72 kDa type IV collagenase (MMP2) in Homo sapiens [P08253] (entries 1 to 210 of 421)

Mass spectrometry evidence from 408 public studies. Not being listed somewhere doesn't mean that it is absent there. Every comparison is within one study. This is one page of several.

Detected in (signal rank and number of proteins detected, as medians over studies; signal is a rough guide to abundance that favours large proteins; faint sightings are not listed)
• 3D bone model  #67 of 3300 (1 study)
• anterior lens capsule  #230 of 5500 (1 study)
• semen  #110 of 1300 (2 studies, 54 to 170)
• seminal plasma  #70 of 460 (2 studies, 44 to 97)
• myospheres  #280 of 2500 (1 study)
• sonicate fluid  #320 of 2700 (1 study)
• amniotic fluid  #260 of 1700 (2 studies)
• articular cartilage  #390 of 3800 (2 studies, 180 to 590)
• aqueous humor  #180 of 740 (6 studies, 130 to 290)
• decidua  #300 of 1900 (1 study)
• cerebrospinal fluid  #190 of 740 (28 studies, middle half 160 to 230)
• mitral valve  #340 of 1900 (2 studies, 240 to 440)
• vitreous humor  #210 of 600 (4 studies, 110 to 270)
• pleura  #840 of 5500 (1 study)
• osteoblasts  #950 of 7100 (1 study)
• HCA2 fibroblasts  #500 of 2000 (1 study)
• aortic valve  #700 of 3800 (1 study)
• synovial fluid  #260 of 490 (1 study)
• blood serum  #270 of 480 (2 studies, 180 to 360)
• blood plasma  #300 of 570 (12 studies, middle half 270 to 350)
• valve interstitial cells  #1100 of 7600 (1 study)
• surgical drain fluid  #550 of 1700 (1 study)
• thoracic aorta  #1200 of 6800 (1 study)
• Tig120 fibroblasts  #860 of 3500 (1 study)
• medulla-derived Silk-Ovarioids  #370 of 580 (1 study)
• choroid plexus organoids  #1200 of 6300 (1 study)
• follicular fluid  #490 of 980 (1 study)
• U-87 MG cells  #1100 of 5200 (4 studies, 800 to 2200)
• infrarenal aorta  #780 of 2300 (1 study)
• pancreatic tumor stroma  #720 of 1900 (1 study)
• wound fluid  #450 of 750 (1 study)
• synovial membrane  #1400 of 7000 (1 study)
• blastocyst  #1300 of 5800 (1 study)
• lentoid bodies  #1600 of 8700 (1 study)
• dermal fibroblasts  #1300 of 5800 (7 studies, 980 to 3300)
• vertebra  #1400 of 5700 (1 study)
• skull  #1200 of 4200 (2 studies, 940 to 1500)
• nucleus pulposus  #540 of 830 (1 study)
• uterine fluid  #920 of 2400 (1 study)
• breast  #1200 of 3900 (4 studies, 540 to 2600)
• nasal mucosa  #1200 of 4000 (1 study)
• myotubes  #1200 of 3700 (2 studies, 700 to 1600)
• inner annulus fibrosus  #600 of 970 (1 study)
• drain fluid  #760 of 1500 (1 study)
• dermal interstitial fluid  #710 of 1300 (1 study)
• skin  #1200 of 3600 (8 studies, middle half 870 to 1900)
• carotid artery  #930 of 2200 (1 study)
• pancreatic tumor  #1400 of 5100 (4 studies, 1400 to 1500)
• foreskin fibroblasts  #1500 of 5100 (2 studies, 1400 to 1500)
• sperm  #1300 of 4000 (5 studies, 840 to 3000)
• blood outgrowth endothelial cells  #1900 of 8300 (1 study)
• midbrain organoids  #1800 of 6300 (1 study)
• carotid atherosclerotic plaque  #1200 of 3000 (2 studies, 1100 to 1400)
• mesenchymal stem cells  #1800 of 6300 (3 studies, 1400 to 1900)
• bile duct  #1500 of 4600 (1 study)
• WI-38 cells  #1100 of 2500 (1 study)
• synovial fibroblasts  #1800 of 6000 (1 study)
• lung tumor  #1900 of 6600 (3 studies, 1300 to 2800)
• aortic endothelial cells  #2200 of 8600 (1 study)
• bone marrow mesenchymal progenitor cells  #1400 of 3500 (1 study)
• urine  #1100 of 2100 (2 studies, 1100 to 1200)
• mural thrombus  #1000 of 1700 (1 study)
• cardiac endothelial cells  #2300 of 8400 (1 study)
• SGBS preadipocytes  #1300 of 2600 (1 study)
• 1BR3-hTERT cells  #2200 of 7400 (1 study)
• lung  #2000 of 5800 (5 studies, 1500 to 5400)
• astrocytes  #1900 of 5600 (1 study)
• epidermis of skin equivalent  #1600 of 3700 (1 study)
• lung endothelial cells  #2500 of 8500 (1 study)
• femoral artery  #1600 of 3600 (1 study)
• cardiac microtissues  #1500 of 2800 (1 study)
• kidney endothelial cells  #2600 of 8500 (1 study)
• hTERT RPE-1 cells  #2500 of 7800 (2 studies, 1700 to 3300)
• cardiac fibroblasts  #1600 of 3200 (2 studies, 800 to 2400)
• placenta barrier model  #2400 of 7000 (1 study)
• microglia  #2400 of 7200 (1 study)
• oral squamous cell carcinoma  #1900 of 4600 (1 study)
• brain endothelial cells  #2700 of 8500 (1 study)
• endometrium  #1800 of 4000 (1 study)
• meninges  #1600 of 3100 (1 study)
• colon  #2200 of 5800 (2 studies, 630 to 3800)
• ovarian carcinoma  #1900 of 4400 (1 study)
• coronary artery endothelial cells  #2000 of 4700 (3 studies, 1200 to 3200)
• HUVEC  #2600 of 7500 (4 studies, 1800 to 4100)
• olfactory mucosa  #1700 of 3300 (1 study)
• myoblasts  #1800 of 3400 (1 study)
• endothelial colony forming cells  #2800 of 8300 (1 study)
• HFF-1 cells (Homo sapiens with Monkeypox virus)  #1700 of 3000 (1 study)
• skeletal muscle myotubes  #1800 of 3400 (2 studies, 1300 to 2200)
• intestine  #1500 of 2600 (1 study)
• fibroblasts (Homo sapiens with Murine respirovirus)  #2600 of 7300 (1 study)
• urinary bladder  #2100 of 4600 (1 study)
• myoblasts (Homo sapiens with Zika virus)  #1800 of 3300 (1 study)
• H4 cells  #2300 of 5100 (1 study)
• trigeminal ganglion  #1500 of 2300 (1 study)
• pancreatic stroma  #2400 of 5300 (1 study)
• astrocytes (Homo sapiens with Human immunodeficiency virus 1 with Severe acute respiratory syndrome coronavirus 2)  #2400 of 5600 (1 study)
• colorectal tumor  #2700 of 6600 (2 studies, 2000 to 3300)
• bone marrow mesenchymal stromal cells  #2300 of 4800 (2 studies, 2100 to 2500)
• fibroblasts  #2700 of 6800 (5 studies, 1400 to 4900)
• bone marrow mesenchymal stem cells  #2100 of 4000 (3 studies, 1100 to 2200)
• kidney tubular epithelial cells  #3200 of 9200 (1 study)
• fibroblastic foci  #1700 of 2700 (1 study)
• astrocytes (Homo sapiens with Severe acute respiratory syndrome coronavirus 2)  #2500 of 5600 (1 study)
• coronary artery smooth muscle cells  #2000 of 3600 (2 studies, 1600 to 2500)
• skin fibroblasts  #2300 of 4400 (5 studies, 880 to 3400)
• DKFZ-BT66 cells  #2600 of 5700 (1 study)
• cardiac organoids  #2500 of 5100 (2 studies, 2000 to 3000)
• HFF-1 cells  #2200 of 4000 (3 studies, 2000 to 6000)
• breast tumor  #2200 of 3900 (4 studies, 800 to 3400)
• liver endothelial cells  #3300 of 8400 (1 study)
• iPSC-derived astrocytes  #2900 of 6900 (3 studies, 2100 to 4500)
• fibroblasts (Homo sapiens with Human betaherpesvirus 5)  #3000 of 6900 (1 study)
• myocardium  #2800 of 6000 (1 study)
• teratoma  #2100 of 3400 (1 study)
• hepatic stellate cells  #2900 of 6400 (1 study)
• melanoma  #3200 of 7300 (1 study)
• thyroid gland  #2400 of 4100 (2 studies, 1900 to 2900)
• metastatic pancreatic ductal adenocarcinoma tumor  #3100 of 7000 (1 study)
• muscle-tendon tissue  #2100 of 3000 (1 study)
• right atrial appendage  #2400 of 3900 (1 study)
• tumor  #3000 of 6200 (1 study)
• pericytes  #3100 of 6500 (1 study)
• iPSC-derived midbrain progenitor cells  #3200 of 6700 (1 study)
• HSMM-C3 cells  #2500 of 4100 (1 study)
• lung microvascular endothelial cells  #2700 of 4600 (1 study)
• liver metastasis  #3400 of 7000 (1 study)
• vertebra bone marrow  #3000 of 5400 (1 study)
• iPSC-derived cardioids  #2700 of 4600 (1 study)
• MRC-5 cells  #3200 of 5900 (1 study)
• cerebral organoids  #3500 of 6800 (3 studies, 2600 to 4600)
• glioblastoma cells  #3500 of 6700 (2 studies, 1600 to 5500)
• pericytes (Homo sapiens with Severe acute respiratory syndrome coronavirus 2)  #3500 of 6500 (1 study)
• luminal progenitor cells  #3300 of 5800 (1 study)
• HPNE cells  #3000 of 4900 (1 study)
• dental pulp stem cells  #2900 of 4400 (1 study)
• HFFF-TERT fibroblasts (Homo sapiens with Human betaherpesvirus 5)  #3600 of 7000 (2 studies, 3300 to 4000)
• head and neck squamous cell carcinoma tumor  #4200 of 9200 (1 study)
• ovarian tumor  #3700 of 7300 (3 studies, 2100 to 5400)
• iPSC-derived endothelial cells  #3600 of 6700 (1 study)
• U2OS cells  #4000 of 8300 (2 studies, 3600 to 4400)
• KGN cells  #2800 of 4100 (1 study)
• MDA-MB-231 cells  #3300 of 5500 (2 studies, 3200 to 3500)
• HFFF2 cells  #3700 of 6700 (1 study)
• MRC-5 cells (Homo sapiens with Simian adenovirus Y25 with Severe acute respiratory syndrome coronavirus 2)  #3500 of 5900 (1 study)
• pericytes (Homo sapiens with Human immunodeficiency virus 1 with Severe acute respiratory syndrome coronavirus 2)  #3700 of 6500 (1 study)
• cultured cancer cells  #4200 of 8300 (1 study)
• umbilical vein endothelial cells  #3500 of 5900 (3 studies, 3100 to 3800)
• cultured adipocytes  #3500 of 6000 (1 study)
• SK-N-BE(2) cells  #4100 of 7600 (1 study)
• heart left ventricle  #3900 of 6800 (2 studies, 2700 to 5200)
• CD4+CCR6+ T cells  #3400 of 5000 (1 study)
• left atrium  #3500 of 5300 (1 study)
• HFFF-TERT fibroblasts  #4100 of 6900 (2 studies, 3800 to 4300)
• Hs 578T cells  #3800 of 5800 (1 study)
• right atrium  #3600 of 5300 (1 study)
• GAMG cells  #4000 of 6600 (1 study)
• liver spheroids  #3800 of 5900 (1 study)
• HT-29 cells  #4100 of 6800 (1 study)
• kidney  #4000 of 6400 (1 study)
• SW1990 cells  #4200 of 7000 (1 study)
• osteosarcoma cells  #4300 of 7100 (1 study)
• SH-SY5Y cells  #4800 of 8700 (7 studies, 1900 to 6600)
• exocrine pancreas  #4200 of 6700 (1 study)
• HFFF-TERT fibroblasts (Homo sapiens with human cytomegalovirus)  #3900 of 5800 (1 study)
• KCNR cells  #4800 of 8700 (1 study)
• iPSC-derived cardiomyocytes  #4200 of 6500 (1 study)
• THP-1 macrophages (Homo sapiens with Vaccinia virus)  #4400 of 7200 (1 study)
• MAST109 cells  #4800 of 8700 (1 study)
• embryonic stem cells  #5000 of 9000 (1 study)
• Mast97 cells  #4900 of 8700 (1 study)
• mesangial cells  #4400 of 6800 (1 study)
• iPSC-derived macrophages  #5100 of 9100 (1 study)
• giant cell tumor of bone cells  #4600 of 7000 (1 study)
• pancreatic neuroendocrine neoplasm  #4600 of 7000 (1 study)
• IMR-90 cells  #4800 of 7500 (1 study)
• TIG-3 cells  #4600 of 6700 (1 study)
• pancreatic islets  #4700 of 6900 (1 study)
• embryoid bodies  #4800 of 7200 (1 study)
• induced pluripotent stem cells  #4900 of 7200 (3 studies, 4500 to 5900)
• HT-1080 cells  #5600 of 8900 (1 study)
• iPSC-derived astrocytes (Homo sapiens with JC polyomavirus)  #5200 of 7600 (1 study)
• ARPE-19 cells  #5600 of 8300 (1 study)

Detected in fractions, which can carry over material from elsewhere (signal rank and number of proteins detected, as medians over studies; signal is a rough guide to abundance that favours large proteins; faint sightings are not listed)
• hTERT-RPE1 cells, culture medium  #3 of 540 (1 study)
• ASC52telo cells, extracellular vesicles  #8 of 3700 (1 study)
• adipose-derived stem cells, culture medium  #4 of 700 (1 study)
• mesenchymal stromal cells, extracellular vesicles  #8 of 2200 (1 study)
• dental pulp stem cells, culture medium  #10 of 2300 (1 study)
• bone marrow mesenchymal stem cells, culture medium  #7 of 760 (2 studies, 3 to 11)
• adipose-derived mesenchymal stromal cells, culture medium  #8 of 870 (4 studies, 3 to 13)
• hBMSC-TERT cells, culture medium  #4 of 180 (1 study)
• 3D bone model, culture medium  #15 of 2300 (1 study)
• mesenchymal stromal cells, culture medium  #4 of 150 (1 study)
• mesenchymal stem cells, culture medium  #10 of 950 (1 study)
• LN-229 cells, culture medium  #5 of 200 (1 study)
• HS-5 cells, culture medium  #16 of 1900 (1 study)
• Kelly cells, culture medium  #10 of 690 (1 study)
• NB-19 cells, culture medium  #11 of 750 (1 study)
• bone marrow mesenchymal stromal cells, culture medium  #14 of 1100 (2 studies, 13 to 15)
• adipocytes, culture medium  #17 of 1600 (1 study)
• breast fibroblasts, extracellular vesicles  #16 of 1100 (1 study)
• dermal fibroblasts, culture medium  #11 of 540 (3 studies, 3 to 19)
• cancer-associated fibroblasts, culture medium  #24 of 2300 (2 studies, 17 to 30)
• myotubes, culture medium  #25 of 2500 (1 study)
• T98G cells, culture medium  #11 of 450 (1 study)
• endometrial stromal cells, culture medium  #13 of 620 (1 study)
• fibroblasts, culture medium  #12 of 510 (2 studies, 9 to 15)
• adipose-derived mesenchymal stem cells, culture medium  #9 of 270 (1 study)
• IMR-90 cells, culture medium  #10 of 270 (1 study)
• RPE-1 cells, culture medium  #10 of 270 (2 studies, 2 to 18)